## RWD domain containing 4 (RWDD4) in Chlorocebus sabaeus

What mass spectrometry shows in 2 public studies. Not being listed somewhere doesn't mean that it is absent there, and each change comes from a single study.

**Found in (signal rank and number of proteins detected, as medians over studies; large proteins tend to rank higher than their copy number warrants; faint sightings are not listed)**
  COS-7 cells | #2900 of 7900 (1 study)
  Vero E6 cells (Chlorocebus sabaeus with Severe acute respiratory syndrome coronavirus 2) | #2900 of 6100 (1 study)
  Vero E6 cells | #3100 of 6100 (1 study)